# Homo sapiens CELA3B (Chymotrypsin-like elastase family member 3B) [P08861]

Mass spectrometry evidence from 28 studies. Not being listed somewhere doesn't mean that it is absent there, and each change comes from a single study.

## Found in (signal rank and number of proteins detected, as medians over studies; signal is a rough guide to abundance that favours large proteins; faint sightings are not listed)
- stool: no. 9 of 370 (1 study)
- feces: no. 22 of 610 (1 study)
- pancreas: no. 91 of 2600 (7 studies, 7 to 3300)
- feces (microbial community with Homo sapiens): no. 31 of 260 (5 studies, 22 to 390)
- gut microbiome (microbial community with Homo sapiens): no. 120 of 790 (1 study)
- exocrine pancreas: no. 360 of 5800 (2 studies, 83 to 630)
- pancreatic islets: no. 400 of 4700 (3 studies, 130 to 560)
- pancreatic tumor: no. 550 of 8200 (2 studies, 390 to 710)
- stool microbiome (microbial community with Homo sapiens): no. 240 of 720 (1 study)
- appendix: no. 890 of 2000 (1 study)
- exocrine pancreas parenchyma: no. 1100 of 2500 (1 study)
- pancreatic stroma: no. 1100 of 2000 (1 study)
- colon: no. 3200 of 4800 (3 studies, 380 to 4600)

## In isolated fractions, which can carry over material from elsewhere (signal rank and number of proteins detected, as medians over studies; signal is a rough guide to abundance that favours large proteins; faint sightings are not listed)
- wastewater, soluble fraction (Homo sapiens with Sus scrofa with Gallus gallus with Bos taurus with Rattus norvegicus with Mus musculus): no. 29 of 620 (1 study)

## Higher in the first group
- COVID-19 patients vs healthy controls — high-abundance-protein-depleted serum from adult humans — 1.8× (n=7)

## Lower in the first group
- term vs second trimester gestation — extracellular vesicles isolated from human amniotic fluid — quantified only in Second trimester (n=6)
- neoplastic parenchyma vs histologically healthy acinar parenchyma — microdissected parenchymal regions of pancreas from pancreatic ductal adenocarcinoma patients — 37× (n=9)
- acinar cell carcinoma vs normal — formalin-fixed paraffin-embedded pancreas tissue from people — 12× (n=9)
- pancreatoblastoma vs normal — formalin-fixed paraffin-embedded pancreas tissue from people — 220× (n=9)
- pancreatic ductal adenocarcinoma vs normal — formalin-fixed paraffin-embedded pancreas tissue from people — 570× (n=9)

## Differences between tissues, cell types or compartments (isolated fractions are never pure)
- islets vs exocrine tissue, non-pregnant — Homo sapiens — 6.8× lower (n=6)